**rpmG, Large ribosomal subunit protein bL33, Pseudomonas putida**

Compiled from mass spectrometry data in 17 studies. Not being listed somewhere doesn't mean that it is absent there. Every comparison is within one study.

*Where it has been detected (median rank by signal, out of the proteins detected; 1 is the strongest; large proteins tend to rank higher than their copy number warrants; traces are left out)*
cultured cells: rank 380 of 2000 (16 studies, middle half 290 to 480)

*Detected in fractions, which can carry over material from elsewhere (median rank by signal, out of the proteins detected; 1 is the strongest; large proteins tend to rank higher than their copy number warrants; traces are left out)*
cultured cells, membranes: rank 420 of 2400 (1 study)

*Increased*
CRISPRi PP_0812+PP_0813+PP_1317 vs control strain, in Pseudomonas putida KT2440 CRISPRi strains engineered for isoprenol production: 1.6-fold (n=3)

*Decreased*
2-aminoethylphosphonate as sole phosphorus source vs low phosphate, in membrane-enriched fraction of cultured Pseudomonas putida BIRD-1 ΔaepXVW mutant cells: 2.9-fold (n=3)
acetate vs glucose as carbon source, in Pseudomonas putida KT2440 wild-type strain cultures: quantified only in WT glucose (n=3)
48 h vs 8 h in deepwell plates, in Pseudomonas putida KT2440 engineered strain 2595: 1.6-fold (n=3)
CRISPRi of PP_0813, PP_0815, PP_1317 vs control strain, in Pseudomonas putida KT2440 isoprenol-producing CRISPRi strains: 1.5-fold (n=3)
CRISPRi PP_0751+PP_0815+PP_4189 vs control strain, in Pseudomonas putida KT2440 CRISPRi strains engineered for isoprenol production: 1.5-fold (n=3)
CRISPRi PP_0751+PP_4192 vs control strain, in Pseudomonas putida KT2440 CRISPRi strains engineered for isoprenol production: 1.6-fold (n=3)
CRISPRi PP_0813+PP_0814+PP_0815 vs control strain, in Pseudomonas putida KT2440 CRISPRi strains engineered for isoprenol production: 1.7-fold (n=3)